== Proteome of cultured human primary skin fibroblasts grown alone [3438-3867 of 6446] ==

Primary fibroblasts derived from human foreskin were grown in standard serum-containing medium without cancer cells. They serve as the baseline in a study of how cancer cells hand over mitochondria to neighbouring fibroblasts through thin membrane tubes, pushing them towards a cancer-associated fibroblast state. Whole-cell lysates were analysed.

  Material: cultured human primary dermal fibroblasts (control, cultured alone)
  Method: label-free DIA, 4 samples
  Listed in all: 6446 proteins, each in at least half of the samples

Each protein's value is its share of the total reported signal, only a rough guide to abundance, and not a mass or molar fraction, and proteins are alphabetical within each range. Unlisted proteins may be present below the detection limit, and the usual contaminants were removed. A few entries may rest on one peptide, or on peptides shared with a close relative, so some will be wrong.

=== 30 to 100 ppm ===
  ACOX2
  ACSS2
  ACTA1
  AFG2A
  ALG11
  ANKLE2
  APAF1
  APBB1
  APIP
  ARHGEF17
  ARL6IP1
  ARMT1
  ASAP1
  ASF1A
  BICC1
  BRCC3
  BST1
  C8orf33
  CALHM5
  CBX1
  CCDC50
  CCND1
  CDC73
  CEBPD
  CHST14
  CHUK
  CMTR1
  COG5
  COL8A1
  CRAT
  DCTN6
  DDX47
  DIDO1
  DNM1
  DNMT1
  DNTTIP2
  DPY19L4
  ETFDH
  EXOSC1
  FAM120C
  FARP2
  FBXO30
  FGF17
  FHL3
  FLCN
  GALNT6
  GLMP
  GPAT4
  GREM1
  GRM1
  GTF2B
  HECTD3
  HELZ2
  HIF1AN
  HSPA14
  IAH1
  IFI35
  ITGAE
  ITGB3
  ITPRID2
  ITSN1
  KGD4
  KRR1
  LRRC15
  LSM3
  LYAR
  LYN
  MAPKAPK2
  MAPRE2
  MCAM
  ME3
  MECR
  MED15
  MFN2
  MINDY3
  MNAT1
  MRPS5
  NAXD
  NDUFA2
  NMNAT1
  NMRAL1
  NOP9
  NT5DC1
  NTM
  NUP107
  PAF1
  PDCL
  PDP1
  PERP
  PHRF1
  PI4KA
  PLAU
  PLEKHF2
  PNPLA8
  POGLUT2
  PPIL3
  PPP1R21
  PPP4R3A
  PRKG2
  RAB33B
  RBM12B
  RBM34
  RHOT1
  RING1
  RIOK2
  RMC1
  RRP8
  RTL8C
  SCAF11
  SCFD2
  SEPTIN8
  SH3GLB2
  SH3PXD2A
  SLC2A3
  SLC35E1
  SLC5A3
  SLC67A1
  SMARCE1
  SMPD1
  SPR
  SQLE
  STK38
  TDRD7
  TFCP2
  TMA7B/TMA7
  TMEM147
  TMEM59
  TMEM98
  TMT1A
  TRMT5
  UBR3
  UTP20
  VPS33A
  VPS41
  ZFYVE21

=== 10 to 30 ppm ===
  ABCB8
  ABLIM3
  ACVR1
  AEBP1
  AFAP1L2
  AFDN
  AGO1
  AHDC1
  AKAP13
  AKAP9
  ALG3
  AMD1
  ANAPC7
  ANKHD1
  APBB2
  APOE
  ARMC1
  ARRDC3
  ATL2
  ATOX1
  AZGP1
  BLOC1S6
  BTAF1
  BUD31
  C1QTNF1
  CACNA2D1
  CC2D1A
  CCDC71L
  CCN1
  CCZ1B/CCZ1
  CEBPZ
  CENPC
  CHD9
  CHEK1
  CHMP4A
  CHMP7
  CIAPIN1
  CMPK2
  CMTM6
  CNBP
  CNOT2
  COASY
  COG4
  COMMD4
  COPE
  COPS7B
  COPZ1
  CPNE2
  CPSF2
  CSNK1G3
  CTR9
  CYB5R2
  CYBA
  CYP20A1
  DAGLB
  DBI
  DCAF13
  DCAF7
  DCAF8
  DCPS
  DCTN2
  DDX41
  DHX57
  DIS3L2
  DMAP1
  DOCK10
  DOLK
  DRAM1
  EARS2
  ELP2
  EOGT
  EP400
  EPN1
  ERCC3
  ERH
  EXOSC4
  EXOSC7
  F3
  FAM210A
  FAT3
  FBXO22
  FKBP5
  FKRP
  FMC1
  FMN2
  FMNL3
  FOXJ2
  FTO
  FYCO1
  GAMT
  GATD1
  GEMIN4
  GMPR
  GOLM2
  GOSR2
  GPR176
  GPR89A/GPR89B
  HACD2
  HDAC3
  HDAC7
  HEXIM1
  HS1BP3
  HSPBP1
  HSPG2
  HTT
  IGBP1C/IGBP1
  IMP4
  INTS11
  INTS3
  IP6K1
  IRF3
  ITGA4
  ITPR2
  JTB
  KALRN
  KHDRBS3
  KLC2
  LARP6
  LOXL3
  LRCH2
  LXN
  MAN1A1
  MAPK10
  MCM3AP
  MICAL3
  MICU1
  MMP3
  MMTAG2
  MON2
  MPI
  MRM3
  MRPL14
  MRPL2
  MRPL27
  MRPS15
  MRPS21
  MT-ND1
  MTARC2
  MTX2
  MYOD1
  MZT2B/MZT2A
  NAGLU
  NAPG
  NCAPD2
  NCBP3
  NDUFS8
  NEDD8
  NF2
  NFIX
  NFKB2
  NMD3
  NOC4L
  NOP16
  NOSIP
  NR3C1
  NSMCE1
  NUDCD2
  NUDCD3
  NUDT10/NUDT11
  NUDT9
  OBSL1
  OCRL
  OGFR
  PAK4
  PARP12
  PCCA
  PCCB
  PCIF1
  PDCD1LG2
  PGBD1
  PGPEP1
  PIM1
  PIP4K2B
  PIP4P1
  PIP5K1C
  PKN1
  PLA2G4A
  PLRG1
  POGLUT1
  POLR1G
  PPIE
  PPIL1
  PPM1A
  PPP1R8
  PPP4R2
  PQBP1
  PRIM1
  PRKD2
  PRKRA
  PRMT3
  PRPF38A
  PRRC2A
  PSME4
  PTMS
  PTPN2
  PTPRF
  PTPRG
  PTPRK
  PTX3
  PXMP2
  QRICH1
  QTRT1
  RAB43
  RAB4A
  RAB5IF
  RAP2C
  RBM5
  RCL1
  RHOB
  RNF31
  RPF1
  RPP38
  RRM2B
  RRP1
  RRP15
  RTN2
  S1PR3
  SAP130
  SCAMP1
  SCAMP2
  SCPEP1
  SDAD1
  SHMT1
  SLC16A1
  SLC22A4
  SLC30A5
  SLC7A14
  SLFN11
  SMAD3
  SMAP2
  SMARCA2
  SMARCAD1
  SMARCD1
  SPPL2A
  SRC
  SREK1
  SRR
  STAMBP
  STAMBPL1
  STK3
  STRIP1
  SUPT4H1
  SYMPK
  SYNJ2BP
  SYNPO2
  TBC1D13
  TBC1D2B
  TBC1D4
  TBC1D5
  TBCEL
  TCEAL5/TCEAL3
  TEAD3
  TFB1M
  THEM6
  THG1L
  TMEM106B
  TMEM243
  TMEM245
  TNFRSF11B
  TOMM34
  TOX4
  TRAPPC8
  TRIM33
  TRIM59
  TRIP4
  TRNAU1AP
  TRNT1
  TRPM4
  TRUB1
  TSC2
  TTC1
  TTC27
  TWIST2
  TXNDC9
  UBE2R2
  UBR1
  UCK2
  UTP15
  VANGL1
  VPS13C
  VPS8
  VRK2
  WBP4
  WDR4
  WDR41
  WDR75
  XIAP
  XYLB
  YIPF6
  ZC3H11A
  ZC3HAV1L
  ZNF148
  ZNF512
  ZNF527
  ZZEF1